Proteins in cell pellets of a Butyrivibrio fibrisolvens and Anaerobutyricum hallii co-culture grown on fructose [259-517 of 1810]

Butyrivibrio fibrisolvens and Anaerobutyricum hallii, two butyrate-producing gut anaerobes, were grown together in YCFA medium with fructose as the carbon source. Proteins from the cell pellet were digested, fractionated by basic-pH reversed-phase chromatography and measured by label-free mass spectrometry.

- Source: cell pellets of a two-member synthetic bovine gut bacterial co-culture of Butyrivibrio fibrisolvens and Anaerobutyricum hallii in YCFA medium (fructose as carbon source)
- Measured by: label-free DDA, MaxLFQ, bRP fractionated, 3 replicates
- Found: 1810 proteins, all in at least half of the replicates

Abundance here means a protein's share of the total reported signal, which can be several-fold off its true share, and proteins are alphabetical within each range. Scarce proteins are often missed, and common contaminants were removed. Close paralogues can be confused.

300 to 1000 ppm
id,protein,organism
AVO73689.1,chaperonin GroEL,Megasphaera elsdenii
AVO74512.1,triose-phosphate isomerase,Megasphaera elsdenii
CS2B02G340300.1,,
CS3B02G186100.1,,
etfB,Electron transfer flavoprotein subunit beta,Megasphaera elsdenii
SHH01852.1,thioredoxin,Butyrivibrio fibrisolvens
SHH02200.1,hypothetical protein SAMN02745229_00017,Butyrivibrio fibrisolvens
SHH03206.1,6-phosphogluconolactonase,Butyrivibrio fibrisolvens
SHH03942.1,glucose-1-phosphate adenylyltransferase,Butyrivibrio fibrisolvens
SHH03981.1,glucose-1-phosphate adenylyltransferase,Butyrivibrio fibrisolvens
SHH11616.1,Nucleoside-diphosphate-sugar epimerase,Butyrivibrio fibrisolvens
SHH12756.1,oligopeptide transport system ATP-binding protein,Butyrivibrio fibrisolvens
SHH12823.1,oligopeptide transport system permease protein,Butyrivibrio fibrisolvens
SHH12883.1,oligoendopeptidase F,Butyrivibrio fibrisolvens
SHH13204.1,transcription termination factor Rho,Butyrivibrio fibrisolvens
SHH13428.1,flotillin,Butyrivibrio fibrisolvens
SHH41302.1,hypothetical protein SAMN02745229_00379,Butyrivibrio fibrisolvens
SHH41388.1,hypothetical protein SAMN02745229_00381,Butyrivibrio fibrisolvens
SHH42804.1,hypothetical protein SAMN02745229_00422,Butyrivibrio fibrisolvens
SHH45713.1,Multidrug efflux pump subunit AcrA (membrane-fusion protein),Butyrivibrio fibrisolvens
SHH46515.1,lactaldehyde reductase,Butyrivibrio fibrisolvens
SHH46662.1,methylglyoxal synthase,Butyrivibrio fibrisolvens
SHH47309.1,spermidine/putrescine transport system ATP-binding protein,Butyrivibrio fibrisolvens
SHH47508.1,acetate kinase,Butyrivibrio fibrisolvens
SHH47553.1,large subunit ribosomal protein L32,Butyrivibrio fibrisolvens
SHH47805.1,threonine dehydratase,Butyrivibrio fibrisolvens
SHH48201.1,uridine phosphorylase,Butyrivibrio fibrisolvens
SHH48798.1,GTP-binding protein,Butyrivibrio fibrisolvens
SHH52783.1,"phosphotransferase system, enzyme I, PtsI",Butyrivibrio fibrisolvens
SHH53624.1,elongation factor P,Butyrivibrio fibrisolvens
SHH55110.1,PmbA protein,Butyrivibrio fibrisolvens
SHH55478.1,hypothetical protein SAMN02745229_00656,Butyrivibrio fibrisolvens
SHH56011.1,trk system potassium uptake protein TrkA,Butyrivibrio fibrisolvens
SHH58513.1,beta-glucosidase,Butyrivibrio fibrisolvens
SHH66505.1,Ribose 5-phosphate isomerase RpiB,Butyrivibrio fibrisolvens
SHH66539.1,gluconate 5-dehydrogenase,Butyrivibrio fibrisolvens
SHH66770.1,multiple sugar transport system substrate-binding protein,Butyrivibrio fibrisolvens
SHH69207.1,"Alcohol dehydrogenase, class IV",Butyrivibrio fibrisolvens
SHH70477.1,Sugar (pentulose or hexulose) kinase,Butyrivibrio fibrisolvens
SHH82284.1,"two-component system, chemotaxis family, response regulator CheV",Butyrivibrio fibrisolvens
SHH82476.1,"DNA-binding transcriptional regulator, MocR family, contains an aminotransferase domain",Butyrivibrio fibrisolvens
SHH83840.1,tryptophan synthase beta chain,Butyrivibrio fibrisolvens
SHH83862.1,ATPase components of ABC transporters with duplicated ATPase domains,Butyrivibrio fibrisolvens
SHH85143.1,beta-fructofuranosidase,Butyrivibrio fibrisolvens
SHH85703.1,alpha-N-arabinofuranosidase,Butyrivibrio fibrisolvens
SHH85794.1,beta-glucosidase,Butyrivibrio fibrisolvens
SHH87629.1,TldD protein,Butyrivibrio fibrisolvens
SHH87810.1,tyrosyl-tRNA synthetase,Butyrivibrio fibrisolvens
SHH87880.1,purine-nucleoside phosphorylase,Butyrivibrio fibrisolvens
SHH88385.1,ABC-2 type transport system ATP-binding protein,Butyrivibrio fibrisolvens
SHH88411.1,ABC-2 type transport system permease protein,Butyrivibrio fibrisolvens
SHH88488.1,glutamyl-tRNA synthetase,Butyrivibrio fibrisolvens
SHH88963.1,hypothetical protein SAMN02745229_01087,Butyrivibrio fibrisolvens
SHH89259.1,putative multiple sugar transport system ATP-binding protein,Butyrivibrio fibrisolvens
SHH93999.1,hypothetical protein SAMN02745229_01245,Butyrivibrio fibrisolvens
SHH94060.1,hypothetical protein SAMN02745229_01248,Butyrivibrio fibrisolvens
SHH94227.1,tryptophanyl-tRNA synthetase,Butyrivibrio fibrisolvens
SHI03706.1,UDP-N-acetyl-D-galactosamine dehydrogenase,Butyrivibrio fibrisolvens
SHI04327.1,glucose-1-phosphate adenylyltransferase,Butyrivibrio fibrisolvens
SHI04344.1,glucose-1-phosphate adenylyltransferase,Butyrivibrio fibrisolvens
SHI04428.1,ribose-phosphate pyrophosphokinase,Butyrivibrio fibrisolvens
SHI04531.1,uracil phosphoribosyltransferase,Butyrivibrio fibrisolvens
SHI04549.1,ribose 5-phosphate isomerase B,Butyrivibrio fibrisolvens
SHI04569.1,L-threonylcarbamoyladenylate synthase,Butyrivibrio fibrisolvens
SHI04668.1,large subunit ribosomal protein L9,Butyrivibrio fibrisolvens
SHI10804.1,glucosamine--fructose-6-phosphate aminotransferase (isomerizing),Butyrivibrio fibrisolvens
SHI11490.1,Adenylosuccinate synthetase,Butyrivibrio fibrisolvens
SHI11545.1,large subunit ribosomal protein L35,Butyrivibrio fibrisolvens
SHI12585.1,O-acetylhomoserine (thiol)-lyase,Butyrivibrio fibrisolvens
SHI12648.1,Carbon starvation protein CstA,Butyrivibrio fibrisolvens
SHI12888.1,"Respiratory-chain NADH dehydrogenase, subunit",Butyrivibrio fibrisolvens
SHI12899.1,ech hydrogenase subunit E,Butyrivibrio fibrisolvens
SHI12912.1,4Fe-4S dicluster domain-containing protein,Butyrivibrio fibrisolvens
SHI13019.1,capsular exopolysaccharide family,Butyrivibrio fibrisolvens
SHI13046.1,Capsular polysaccharide biosynthesis protein,Butyrivibrio fibrisolvens
SHI13875.1,CTP synthase,Butyrivibrio fibrisolvens
SHI15226.1,septum site-determining protein MinD,Butyrivibrio fibrisolvens
SHI15366.1,"two-component system, chemotaxis family, response regulator CheB",Butyrivibrio fibrisolvens
SHI15464.1,"two-component system, chemotaxis family, response regulator CheY",Butyrivibrio fibrisolvens
SHI15795.1,glucokinase,Butyrivibrio fibrisolvens
SHI15958.1,chaperonin GroES,Butyrivibrio fibrisolvens
SHI17362.1,flagellin,Butyrivibrio fibrisolvens
SHI17607.1,hypothetical protein SAMN02745229_01871,Butyrivibrio fibrisolvens
SHI17657.1,raffinose/stachyose/melibiose transport system permease protein,Butyrivibrio fibrisolvens
SHI17699.1,LacI family transcriptional regulator,Butyrivibrio fibrisolvens
SHI18241.1,Putative aminopeptidase FrvX,Butyrivibrio fibrisolvens
SHI18329.1,protein of unknown function,Butyrivibrio fibrisolvens
SHI18580.1,multiple sugar transport system ATP-binding protein,Butyrivibrio fibrisolvens
SHI20048.1,branched-chain amino acid transport system substrate-binding protein,Butyrivibrio fibrisolvens
SHI20330.1,hypothetical protein SAMN02745229_02035,Butyrivibrio fibrisolvens
SHI20392.1,dTDP-4-dehydrorhamnose reductase,Butyrivibrio fibrisolvens
SHI20431.1,flagellar operon protein TIGR03826,Butyrivibrio fibrisolvens
SHI20526.1,cell division transport system ATP-binding protein,Butyrivibrio fibrisolvens
SHI20685.1,PTS HPr component phosphorylation site,Butyrivibrio fibrisolvens
SHI20707.1,cysteine desulfurase,Butyrivibrio fibrisolvens
SHI20769.1,molecular chaperone DnaJ,Butyrivibrio fibrisolvens
SHI20792.1,molecular chaperone GrpE,Butyrivibrio fibrisolvens
SHI22195.1,"L-ascorbate metabolism protein UlaG, beta-lactamase superfamily",Butyrivibrio fibrisolvens
SHI22864.1,branched-chain amino acid aminotransferase,Butyrivibrio fibrisolvens
SHI23062.1,Uncharacterized spore protein YtfJ,Butyrivibrio fibrisolvens
SHI23093.1,hypothetical protein SAMN02745229_02239,Butyrivibrio fibrisolvens
SHI23123.1,"EDD domain protein, DegV family",Butyrivibrio fibrisolvens
SHI23160.1,hypothetical protein SAMN02745229_02248,Butyrivibrio fibrisolvens
SHI23211.1,histidinol dehydrogenase,Butyrivibrio fibrisolvens
SHI23321.1,large subunit ribosomal protein L27,Butyrivibrio fibrisolvens
SHI23338.1,RNA-binding protein,Butyrivibrio fibrisolvens
SHI24101.1,alanyl-tRNA synthetase,Butyrivibrio fibrisolvens
SHI24110.1,glycyl-tRNA synthetase,Butyrivibrio fibrisolvens
SHI24149.1,hypothetical protein SAMN02745229_02313,Butyrivibrio fibrisolvens
SHI24346.1,malate dehydrogenase (oxaloacetate-decarboxylating),Butyrivibrio fibrisolvens
SHI24452.1,indolepyruvate ferredoxin oxidoreductase alpha subunit,Butyrivibrio fibrisolvens
SHI24501.1,phenylalanyl-tRNA synthetase beta subunit,Butyrivibrio fibrisolvens
SHI25225.1,arginyl-tRNA synthetase,Butyrivibrio fibrisolvens
SHI25552.1,hypothetical protein SAMN02745229_02464,Butyrivibrio fibrisolvens
SHI26006.1,Fe-S cluster assembly ATP-binding protein,Butyrivibrio fibrisolvens
SHI26080.1,S-ribosylhomocysteine lyase /quorum-sensing autoinducer 2 (AI-2) synthesis protein LuxS,Butyrivibrio fibrisolvens
SHI26876.1,preprotein translocase subunit SecA,Butyrivibrio fibrisolvens
SHI26914.1,transcription antitermination protein nusG,Butyrivibrio fibrisolvens
SHI27067.1,small subunit ribosomal protein S14,Butyrivibrio fibrisolvens
SHI27112.1,protein translocase subunit secY/sec61 alpha,Butyrivibrio fibrisolvens
SHI27119.1,Adenylate kinase,Butyrivibrio fibrisolvens
SHI27734.1,PH domain-containing protein,Butyrivibrio fibrisolvens
SHI27777.1,valyl-tRNA synthetase,Butyrivibrio fibrisolvens
SHI27793.1,aspartate-ammonia ligase,Butyrivibrio fibrisolvens
SHI28380.1,hypothetical protein SAMN02745229_02751,Butyrivibrio fibrisolvens
SHI28422.1,hypothetical protein SAMN02745229_02757,Butyrivibrio fibrisolvens
SHI28493.1,"carbon storage regulator, CsrA",Butyrivibrio fibrisolvens
SHI28500.1,flagellar assembly factor FliW,Butyrivibrio fibrisolvens
SHI28575.1,pyruvate formate lyase activating enzyme,Butyrivibrio fibrisolvens
SHI28613.1,xylulokinase,Butyrivibrio fibrisolvens
SHI28617.1,Phosphomannomutase,Butyrivibrio fibrisolvens
SHI28945.1,"lysyl-tRNA synthetase, class 2",Butyrivibrio fibrisolvens
SHI29052.1,methionyl-tRNA synthetase,Butyrivibrio fibrisolvens
SHI29102.1,Uncharacterized membrane protein YesL,Butyrivibrio fibrisolvens
SHI29155.1,carbohydrate diacid regulator,Butyrivibrio fibrisolvens
SHI29284.1,prolyl-tRNA synthetase,Butyrivibrio fibrisolvens
SHI29420.1,hypoxanthine phosphoribosyltransferase,Butyrivibrio fibrisolvens
SHI29708.1,alpha-D-xyloside xylohydrolase,Butyrivibrio fibrisolvens
SHI29888.1,hypothetical protein SAMN02745229_02857,Butyrivibrio fibrisolvens
SHI31365.1,GDSL-like Lipase/Acylhydrolase,Butyrivibrio fibrisolvens
SHI34871.1,Alpha galactosidase A,Butyrivibrio fibrisolvens
SHI36110.1,uncharacterized protein SAMN02745229_02969,Butyrivibrio fibrisolvens
SHI38116.1,"mannose-6-phosphate isomerase, type 1",Butyrivibrio fibrisolvens
SHI38194.1,"beta-1,4-mannooligosaccharide/beta-1,4-mannosyl-N-acetylglucosamine phosphorylase",Butyrivibrio fibrisolvens
SHI38796.1,dihydrofolate reductase,Butyrivibrio fibrisolvens
SHI39295.1,methionyl-tRNA synthetase,Butyrivibrio fibrisolvens
SHI39594.1,pyruvate kinase,Butyrivibrio fibrisolvens
SHI40209.1,SEC-C motif-containing protein,Butyrivibrio fibrisolvens
SHI43585.1,aconitate hydratase,Butyrivibrio fibrisolvens
SHI43912.1,dihydroorotate dehydrogenase (NAD+) catalytic subunit,Butyrivibrio fibrisolvens
SHI44098.1,4-diphosphocytidyl-2-C-methyl-D-erythritol kinase,Butyrivibrio fibrisolvens
SHI46071.1,cysteine synthase A,Butyrivibrio fibrisolvens
SHI46203.1,D-methionine transport system substrate-binding protein,Butyrivibrio fibrisolvens
SHI46329.1,orotidine-5'-phosphate decarboxylase,Butyrivibrio fibrisolvens
SHI46494.1,5-(carboxyamino)imidazole ribonucleotide mutase,Butyrivibrio fibrisolvens
SHI46531.1,phosphoribosylformylglycinamidine cyclo-ligase,Butyrivibrio fibrisolvens
SHI46784.1,hypothetical protein SAMN02745229_03136,Butyrivibrio fibrisolvens
SHI47077.1,arabinogalactan oligomer / maltooligosaccharide transport system permease protein,Butyrivibrio fibrisolvens
SHI47148.1,putative hydrolase of the HAD superfamily,Butyrivibrio fibrisolvens
SHI47303.1,phosphoribosylformylglycinamidine synthase,Butyrivibrio fibrisolvens
SHI48475.1,leucyl-tRNA synthetase,Butyrivibrio fibrisolvens
SHI49208.1,3-hydroxyacyl-[acyl-carrier-protein] dehydratase,Butyrivibrio fibrisolvens
SHI49353.1,[acyl-carrier-protein] S-malonyltransferase,Butyrivibrio fibrisolvens
SHI49446.1,3-oxoacyl-[acyl-carrier-protein] synthase-3,Butyrivibrio fibrisolvens
SHI50009.1,glutathione peroxidase,Butyrivibrio fibrisolvens
SHI50315.1,ribonucleoside-triphosphate reductase class III catalytic subunit,Butyrivibrio fibrisolvens
SHI51948.1,Hpr(Ser) kinase/phosphatase,Butyrivibrio fibrisolvens
SHI51999.1,glucokinase,Butyrivibrio fibrisolvens
SHI52903.1,beta-glucosidase,Butyrivibrio fibrisolvens
SHI53361.1,F-type H+-transporting ATPase subunit c,Butyrivibrio fibrisolvens
SHI53408.1,F-type H+-transporting ATPase subunit b,Butyrivibrio fibrisolvens
SHI53562.1,F-type H+-transporting ATPase subunit gamma,Butyrivibrio fibrisolvens
SHI53803.1,UDP-N-acetylglucosamine/UDP-N-acetylgalactosaminediphosphorylase,Butyrivibrio fibrisolvens
SHI53861.1,UDP-glucose 4-epimerase,Butyrivibrio fibrisolvens
SHI55703.1,replication restart DNA helicase PriA,Butyrivibrio fibrisolvens
SHI56021.1,DNA gyrase subunit A,Butyrivibrio fibrisolvens
SHI56063.1,DNA gyrase subunit B,Butyrivibrio fibrisolvens
SHI56194.1,DNA polymerase-3 subunit beta,Butyrivibrio fibrisolvens
SHI56293.1,large subunit ribosomal protein L34,Butyrivibrio fibrisolvens
SHI56425.1,YidC/Oxa1 family membrane protein insertase,Butyrivibrio fibrisolvens
SHI56469.1,spoIIIJ-associated protein,Butyrivibrio fibrisolvens
SHI58284.1,uridylate kinase,Butyrivibrio fibrisolvens
SHI58472.1,1-deoxy-D-xylulose 5-phosphate reductoisomerase,Butyrivibrio fibrisolvens
SHI58573.1,4-hydroxy-3-methylbut-2-en-1-yl diphosphate synthase,Butyrivibrio fibrisolvens
SHI59052.1,ribosome-binding factor A,Butyrivibrio fibrisolvens
SHI59729.1,1-deoxy-D-xylulose-5-phosphate synthase,Butyrivibrio fibrisolvens
SHI61799.1,"glutamate-1-semialdehyde 2,1-aminomutase",Butyrivibrio fibrisolvens
SHI70073.1,iron(III) transport system permease protein,Butyrivibrio fibrisolvens
SHI72756.1,SseB protein N-terminal domain-containing protein,Butyrivibrio fibrisolvens
SHI72801.1,aspartyl aminopeptidase,Butyrivibrio fibrisolvens
SHI73170.1,CDP-glycerol glycerophosphotransferase,Butyrivibrio fibrisolvens
SHI77965.1,F-type H+-transporting ATPase subunit alpha,Butyrivibrio fibrisolvens
SHI77997.1,F-type H+-transporting ATPase subunit b,Butyrivibrio fibrisolvens
SHI80164.1,ABC-2 type transport system ATP-binding protein,Butyrivibrio fibrisolvens
SHI80241.1,"ABC-type Na+ efflux pump, permease component",Butyrivibrio fibrisolvens
SHI82196.1,ribose transport system substrate-binding protein,Butyrivibrio fibrisolvens
SHI82355.1,"Predicted phospholipase, patatin/cPLA2 family",Butyrivibrio fibrisolvens
SHI84711.1,electron transport complex protein RnfC,Butyrivibrio fibrisolvens
SHI84974.1,"electron transport complex, RnfABCDGE type, B subunit",Butyrivibrio fibrisolvens
SHI88704.1,UDP-glucose 4-epimerase,Butyrivibrio fibrisolvens
SHI89980.1,SecD/SecF fusion protein,Butyrivibrio fibrisolvens
SHI90143.1,peptide deformylase,Butyrivibrio fibrisolvens
SHI90496.1,"DNA-binding response regulator, OmpR family, contains REC and winged-helix (wHTH) domain",Butyrivibrio fibrisolvens
SHI91511.1,Putative TM nitroreductase,Butyrivibrio fibrisolvens
SHI92359.1,aspartate kinase,Butyrivibrio fibrisolvens
SHI92596.1,hypothetical protein SAMN02745229_03850,Butyrivibrio fibrisolvens
SHI93370.1,alpha-N-arabinofuranosidase,Butyrivibrio fibrisolvens
SHI93465.1,"ABC-type glycerol-3-phosphate transport system, substrate-binding protein",Butyrivibrio fibrisolvens
SHI93694.1,hypothetical protein SAMN02745229_03863,Butyrivibrio fibrisolvens
SHI94966.1,hypothetical protein SAMN02745229_03882,Butyrivibrio fibrisolvens
SHI98010.1,phosphoglucosamine mutase,Butyrivibrio fibrisolvens
SHI98309.1,ATP-dependent Clp protease ATP-binding subunit ClpX,Butyrivibrio fibrisolvens
SHI99591.1,5'-nucleotidase,Butyrivibrio fibrisolvens
SHJ03314.1,hypothetical protein SAMN02745229_04003,Butyrivibrio fibrisolvens
SHJ03756.1,"dTDP-4-dehydrorhamnose 3,5-epimerase",Butyrivibrio fibrisolvens
SHJ06878.1,Acetyltransferase (GNAT) family protein,Butyrivibrio fibrisolvens
SHJ07141.1,TIGR00266 family protein,Butyrivibrio fibrisolvens
SHJ13847.1,"hypothetical protein SAMN02745229_04142, partial",Butyrivibrio fibrisolvens
WP_005344029.1,30S ribosomal protein S18,
WP_005344403.1,propanediol utilization microcompartment protein PduA,
WP_005344625.1,30S ribosomal protein S4,
WP_005347529.1,30S ribosomal protein S19,
WP_005348434.1,HU family DNA-binding protein,
WP_005349454.1,glucose-1-phosphate adenylyltransferase,Anaerobutyricum hallii
WP_021906354.1,glutamate synthase large subunit,
WP_021906548.1,transcription termination/antitermination factor NusG,
WP_021906781.1,AbrB/MazE/SpoVT family DNA-binding domain-containing protein,
WP_021907012.1,O-acetylhomoserine aminocarboxypropyltransferase/cysteine synthase,
WP_021907063.1,propanediol utilization microcompartment protein PduB,
WP_021907072.1,aldehyde dehydrogenase EutE,
WP_021907074.1,BMC domain-containing protein,Anaerobutyricum hallii
WP_021907265.1,aspartate-semialdehyde dehydrogenase,
WP_021907830.1,50S ribosomal protein L22,
WP_021907833.1,50S ribosomal protein L29,Anaerobutyricum hallii
WP_021907933.1,30S ribosomal protein S2,
WP_021908062.1,50S ribosomal protein L17,
WP_021908149.1,phosphate acetyltransferase,
WP_021908168.1,50S ribosomal protein L20,
WP_021908273.1,YebC/PmpR family DNA-binding transcriptional regulator,
WP_096238871.1,phosphoenolpyruvate carboxykinase (ATP),
WP_096238879.1,lysine--tRNA ligase,
WP_096238992.1,SPFH/Band 7/PHB domain protein,
WP_096239004.1,glycerol kinase GlpK,Anaerobutyricum hallii
WP_096239235.1,FGGY-family carbohydrate kinase,
WP_096239349.1,"L,D-transpeptidase family protein",Anaerobutyricum hallii
WP_096239388.1,carbamoyl-phosphate synthase large subunit,Anaerobutyricum hallii
WP_096239422.1,rubrerythrin family protein,Anaerobutyricum hallii
WP_096239530.1,PTS mannose transporter subunit IIAB,Anaerobutyricum hallii
WP_096239601.1,dihydroxyacetone kinase subunit DhaK,Anaerobutyricum hallii
WP_096239902.1,elongation factor Ts,
WP_096240195.1,"pyruvate, phosphate dikinase",
WP_096240408.1,molecular chaperone DnaK,
WP_096240487.1,NADPH-dependent glutamate synthase,Anaerobutyricum hallii
WP_096240551.1,chaperonin GroEL,Anaerobutyricum hallii
WP_096240718.1,carboxyl transferase,Anaerobutyricum hallii
WP_096240966.1,phosphoribosylaminoimidazolesuccinocarboxamide synthase,Anaerobutyricum hallii
WP_096241090.1,50S ribosomal protein L10,Anaerobutyricum hallii
WP_096241400.1,GTP cyclohydrolase II,Anaerobutyricum hallii
WP_096241700.1,DNA-directed RNA polymerase subunit beta,